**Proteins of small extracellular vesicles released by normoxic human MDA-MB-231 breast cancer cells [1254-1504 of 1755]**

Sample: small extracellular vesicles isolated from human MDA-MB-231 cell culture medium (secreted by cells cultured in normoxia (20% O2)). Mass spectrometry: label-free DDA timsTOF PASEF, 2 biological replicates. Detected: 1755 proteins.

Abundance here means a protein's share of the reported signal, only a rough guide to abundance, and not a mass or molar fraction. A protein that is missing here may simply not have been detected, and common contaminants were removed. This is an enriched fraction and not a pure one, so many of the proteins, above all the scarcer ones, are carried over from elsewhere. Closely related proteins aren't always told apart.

Gene name	Description	Share (ppm)
SGTA	Small glutamine-rich tetratricopeptide repeat-containing protein alpha	19
GYG1	Glycogenin-1	19
MCM5	DNA replication licensing factor MCM5	18
NASP	Nuclear autoantigenic sperm protein	18
HEG1	Protein HEG homolog 1	18
PLRG1	Pleiotropic regulator 1	18
VAPA	Vesicle-associated membrane protein-associated protein A	18
NMT1	Glycylpeptide N-tetradecanoyltransferase 1	18
VPS26A	Vacuolar protein sorting-associated protein 26A	18
ALYREF	THO complex subunit 4	18
SMARCA5	SWI/SNF-related matrix-associated actin-dependent regulator of chromatin subfamily A member 5	18
PFDN1	Prefoldin subunit 1	18
RPN2	Dolichyl-diphosphooligosaccharide--protein glycosyltransferase subunit 2	18
EXT1	Exostosin-1	18
AASDHPPT	L-aminoadipate-semialdehyde dehydrogenase-phosphopantetheinyl transferase	18
EVI2A	Protein EVI2A	18
LMNB1	Lamin-B1	18
EREG	Proepiregulin	18
OXSR1	Serine/threonine-protein kinase OSR1	18
SRSF9	Serine/arginine-rich splicing factor 9	18
DDOST	Dolichyl-diphosphooligosaccharide--protein glycosyltransferase 48 kDa subunit	18
MVP	Major vault protein	18
TMEM179B	Transmembrane protein 179B	18
SLC4A7	Sodium bicarbonate cotransporter 3	18
ITGB3	Integrin beta-3	18
HDAC1	Histone deacetylase 1	18
BMS1	Ribosome biogenesis protein BMS1 homolog	17
EXOSC4	Exosome complex component RRP41	17
UXS1	UDP-glucuronic acid decarboxylase 1	17
CAPN1	Calpain-1 catalytic subunit	17
SRPRB	Signal recognition particle receptor subunit beta	17
KIF20A	Kinesin-like protein KIF20A	17
PALS2	Protein PALS2	17
SLC15A4	Solute carrier family 15 member 4	17
THEM6	Protein THEM6	17
EIF4A2	Eukaryotic initiation factor 4A-II	17
ZC3H15	Zinc finger CCCH domain-containing protein 15	17
MGRN1	E3 ubiquitin-protein ligase MGRN1	17
PRPF8	Pre-mRNA-processing-splicing factor 8	17
ADK	Adenosine kinase	17
ILK	Scaffold protein ILK	17
NENF	Neudesin	17
HP1BP3	Heterochromatin protein 1-binding protein 3	17
RAB22A	Ras-related protein Rab-22A	17
GSDME	Gasdermin-E	16
NUDCD1	NudC domain-containing protein 1	16
CLDN4	Claudin-4	16
KRT19	Keratin, type I cytoskeletal 19	16
LAPTM5	Lysosomal-associated transmembrane protein 5	16
ECH1	Delta(3,5)-Delta(2,4)-dienoyl-CoA isomerase, mitochondrial	16
LRRC8E	Volume-regulated anion channel subunit LRRC8E	16
KPNA3	Importin subunit alpha-4	16
MERTK	Tyrosine-protein kinase Mer	16
PPP3CA/PPP3CB	Protein phosphatase 3 catalytic subunit alpha	16
UCK2	Uridine-cytidine kinase 2	16
EWSR1	RNA-binding protein EWS	16
TPT1	Translationally-controlled tumor protein	16
H2AC21	Histone H2A type 2-B	16
ARHGEF1	Rho guanine nucleotide exchange factor 1	16
JPT1	Jupiter microtubule associated homolog 1	16
G6PD	Glucose-6-phosphate 1-dehydrogenase	16
NEDD8	Ubiquitin-like protein NEDD8	16
TBCD	Tubulin-specific chaperone D	15
RPL39P5/RPL39	Putative ribosomal protein eL39-like 5	15
PAPSS2	Bifunctional 3'-phosphoadenosine 5'-phosphosulfate synthase 2	15
GOSR1	Golgi SNAP receptor complex member 1	15
UGP2	UTP--glucose-1-phosphate uridylyltransferase	15
CD22	B-cell receptor CD22	15
FAM120A	Constitutive coactivator of PPAR-gamma-like protein 1	15
VDAC3	Non-selective voltage-gated ion channel VDAC3	15
GET3	ATPase GET3	15
ELP1	Elongator complex protein 1	15
CHST14	Carbohydrate sulfotransferase 14	15
SRP19	Signal recognition particle 19 kDa protein	15
ULBP3	UL16-binding protein 3	15
SLC26A2	Sulfate transporter	15
ATRN	Attractin	15
ATP6V1G1	V-type proton ATPase subunit G 1	15
HADHA	Trifunctional enzyme subunit alpha, mitochondrial	15
SRP9	Signal recognition particle 9 kDa protein	15
MFAP2	Microfibrillar-associated protein 2	15
QTRT1	Queuine tRNA-ribosyltransferase catalytic subunit 1	15
UGDH	UDP-glucose 6-dehydrogenase	15
TRMT61A	tRNA (adenine(58)-N(1))-methyltransferase catalytic subunit TRMT61A	15
NOP2	28S rRNA (cytosine(4447)-C(5))-methyltransferase	15
STARD3	StAR-related lipid transfer protein 3	15
THOP1	Thimet oligopeptidase	14
PSMD9	26S proteasome non-ATPase regulatory subunit 9	14
LHFPL2	LHFPL tetraspan subfamily member 2 protein	14
SLC2A6	Solute carrier family 2, facilitated glucose transporter member 6	14
ATP6V0A1	V-type proton ATPase 116 kDa subunit a 1	14
SCAMP1	Secretory carrier-associated membrane protein 1	14
NDFIP1	NEDD4 family-interacting protein 1	14
ST13/ST13P4/ST13P5	Hsc70-interacting protein	14
ITGB4	Integrin beta-4	14
WDR12	Ribosome biogenesis protein WDR12	14
CSPG4	Chondroitin sulfate proteoglycan 4	14
HMGCS1	Hydroxymethylglutaryl-CoA synthase, cytoplasmic	14
NUDCD2	NudC domain-containing protein 2	14
TAX1BP1	Tax1-binding protein 1	14
ATP6V1E1	V-type proton ATPase subunit E 1	14
LRP1	Prolow-density lipoprotein receptor-related protein 1	14
ADGRL2	Adhesion G protein-coupled receptor L2	14
GYS1	Glycogen [starch] synthase, muscle	14
FGFR1/FGFR3	Fibroblast growth factor receptor 1	14
FARSB	Phenylalanine--tRNA ligase beta subunit	14
ATP5PB	ATP synthase peripheral stalk subunit b, mitochondrial	14
POLR1C	DNA-directed RNA polymerases I and III subunit RPAC1	14
ANP32A	Acidic leucine-rich nuclear phosphoprotein 32 family member A	13
SSR1	Translocon-associated protein subunit alpha	13
GLB1	Beta-galactosidase	13
COPG1	Coatomer subunit gamma-1	13
PALM2AKAP2	PALM2-AKAP2 fusion protein	13
NAPA	Alpha-soluble NSF attachment protein	13
ATL3	Atlastin-3	13
EPHA4	Ephrin type-A receptor 4	13
PAAF1	Proteasomal ATPase-associated factor 1	13
GPR39	G-protein coupled receptor 39	13
DERA	Deoxyribose-phosphate aldolase	13
VPS29	Vacuolar protein sorting-associated protein 29	13
HBEGF	Proheparin-binding EGF-like growth factor	13
THBS1	Thrombospondin-1	13
TIMP3	Metalloproteinase inhibitor 3	13
LAPTM4B	Lysosomal-associated transmembrane protein 4B	13
STX6	Syntaxin-6	13
HSPA1L	Heat shock 70 kDa protein 1-like	13
INCENP	Inner centromere protein	13
ANKFY1	Rabankyrin-5	13
PSME2	Proteasome activator complex subunit 2	13
NEK9	Serine/threonine-protein kinase Nek9	13
TMED9	Transmembrane emp24 domain-containing protein 9	13
DRG1	Developmentally-regulated GTP-binding protein 1	13
DCXR	L-xylulose reductase	13
MYG1	MYG1 exonuclease	13
ADA	Adenosine deaminase	12
AKR1A1	Aldo-keto reductase family 1 member A1	12
TIMP2	Metalloproteinase inhibitor 2	12
RBBP7	Histone-binding protein RBBP7	12
PDHA1	Pyruvate dehydrogenase E1 component subunit alpha, somatic form, mitochondrial	12
PACSIN2	Protein kinase C and casein kinase substrate in neurons protein 2	12
HNRNPDL	Heterogeneous nuclear ribonucleoprotein D-like	12
HSDL2	Hydroxysteroid dehydrogenase-like protein 2	12
ECPAS	Proteasome adapter and scaffold protein ECM29	12
MFSD8	Major facilitator superfamily domain-containing protein 8	12
STOML2	Stomatin-like protein 2, mitochondrial	12
TSN	Translin	12
SPRY2	Protein sprouty homolog 2	12
IPO7	Importin-7	12
NRSN2	Neurensin-2	12
ATP5PO	ATP synthase peripheral stalk subunit OSCP, mitochondrial	12
ATP5MK	ATP synthase F(0) complex subunit k, mitochondrial	12
WARS1	Tryptophan--tRNA ligase, cytoplasmic	12
RPS15	Small ribosomal subunit protein uS19	12
MMP1	Interstitial collagenase	12
HSPA4L	Heat shock 70 kDa protein 4L	12
NUP155	Nuclear pore complex protein Nup155	12
SPCS2	Signal peptidase complex subunit 2	12
FKBP2	Peptidyl-prolyl cis-trans isomerase FKBP2	12
GGCT	Gamma-glutamylcyclotransferase	12
MYBBP1A	Myb-binding protein 1A	12
CRK	Adapter molecule crk	11
CSNK1A1	Casein kinase I isoform alpha	11
JUP	Junction plakoglobin	11
PTMS	Parathymosin	11
CAB39	Calcium-binding protein 39	11
ERBIN	Erbin	11
TMEM192	Transmembrane protein 192	11
HSD17B10	3-hydroxyacyl-CoA dehydrogenase type-2	11
SMS	Spermine synthase	11
DDX1	ATP-dependent RNA helicase DDX1	11
TMEM165	Putative divalent cation/proton antiporter TMEM165	11
TRA2B	Transformer-2 protein homolog beta	11
C11orf98	Uncharacterized protein C11orf98	11
ATP2B4	Plasma membrane calcium-transporting ATPase 4	11
GSR	Glutathione reductase, mitochondrial	11
GSTM3	Glutathione S-transferase Mu 3	11
ARAF	Serine/threonine-protein kinase A-Raf	11
SRSF10	Serine/arginine-rich splicing factor 10	11
PLXNA1	Plexin-A1	11
DCTD	Deoxycytidylate deaminase	11
NECTIN1	Nectin-1	11
AIMP1	Aminoacyl tRNA synthase complex-interacting multifunctional protein 1	11
PDE12	2',5'-phosphodiesterase 12	11
ALDH2	Aldehyde dehydrogenase, mitochondrial	11
MAP2K1	Dual specificity mitogen-activated protein kinase kinase 1	11
NAA50	N-alpha-acetyltransferase 50	11
RASA3	Ras GTPase-activating protein 3	11
PRC1	Protein regulator of cytokinesis 1	11
PPP5C	Serine/threonine-protein phosphatase 5	11
PAK4	Serine/threonine-protein kinase PAK 4	11
IGFBP4	Insulin-like growth factor-binding protein 4	11
COX6C	Cytochrome c oxidase subunit 6C	11
CSK	Tyrosine-protein kinase CSK	11
FEN1	Flap endonuclease 1	11
SNRPA	U1 small nuclear ribonucleoprotein A	11
TRA2A	Transformer-2 protein homolog alpha	11
MATR3	Matrin-3	11
RAB1B	Ras-related protein Rab-1B	10
ATP13A3	Polyamine-transporting ATPase 13A3	10
VPS35	Vacuolar protein sorting-associated protein 35	10
PSMG2	Proteasome assembly chaperone 2	10
KNTC1	Kinetochore-associated protein 1	10
HNRNPF	Heterogeneous nuclear ribonucleoprotein F	10
GGH	Gamma-glutamyl hydrolase	10
CAND1	Cullin-associated NEDD8-dissociated protein 1	10
YARS1	Tyrosine--tRNA ligase, cytoplasmic	10
ATL2	Atlastin-2	10
HIBCH	3-hydroxyisobutyryl-CoA hydrolase, mitochondrial	10
SRPK2	SRSF protein kinase 2	9.9
PPIF	Peptidyl-prolyl cis-trans isomerase F, mitochondrial	9.9
ATP6V1H	V-type proton ATPase subunit H	9.9
USP9X	Ubiquitin carboxyl-terminal hydrolase 9X	9.8
KPNA1	Importin subunit alpha-5	9.6
ABCB6	ATP-binding cassette sub-family B member 6	9.6
LLGL1	Lethal(2) giant larvae protein homolog 1	9.6
FUS	RNA-binding protein FUS	9.6
TOMM70	Mitochondrial import receptor subunit TOM70	9.5
FERMT1	Fermitin family homolog 1	9.5
NCBP1	Nuclear cap-binding protein subunit 1	9.5
LPXN	Leupaxin	9.4
EEF1E1	Eukaryotic translation elongation factor 1 epsilon-1	9.3
NEU1	Sialidase-1	9.2
NIF3L1	NIF3-like protein 1	9.2
CMBL	Carboxymethylenebutenolidase homolog	9.1
STK10	Serine/threonine-protein kinase 10	8.9
ABHD10	Palmitoyl-protein thioesterase ABHD10, mitochondrial	8.9
DECR1	2,4-dienoyl-CoA reductase [(3E)-enoyl-CoA-producing], mitochondrial	8.9
CTSB	Cathepsin B	8.8
MRTO4	mRNA turnover protein 4 homolog	8.8
PI4KA	Phosphatidylinositol 4-kinase alpha	8.8
CPAMD8	C3 and PZP-like alpha-2-macroglobulin domain-containing protein 8	8.8
NOP58	Nucleolar protein 58	8.8
GGT5	Glutathione hydrolase 5 proenzyme	8.8
CCDC50	Coiled-coil domain-containing protein 50	8.7
UBXN1	UBX domain-containing protein 1	8.7
UTRN	Utrophin	8.7
ABI2	Abl interactor 2	8.7
LSS	Lanosterol synthase	8.7
KPNA4	Importin subunit alpha-3	8.6
SF3B5	Splicing factor 3B subunit 5	8.6
CFL2	Cofilin-2	8.5
SDHB	Succinate dehydrogenase [ubiquinone] iron-sulfur subunit, mitochondrial	8.5
SF3A3	Splicing factor 3A subunit 3	8.5
PURB	Transcriptional regulator protein Pur-beta	8.4
REXO2	Oligoribonuclease, mitochondrial	8.4
PAFAH1B3	Platelet-activating factor acetylhydrolase IB subunit alpha1	8.4
DENR	Density-regulated protein	8.4
CENPF	Centromere protein F	8.4
TRMT6	tRNA (adenine(58)-N(1))-methyltransferase non-catalytic subunit TRM6	8.4
HINT1	Adenosine 5'-monophosphoramidase HINT1	8.3
GALNT2	Polypeptide N-acetylgalactosaminyltransferase 2	8.3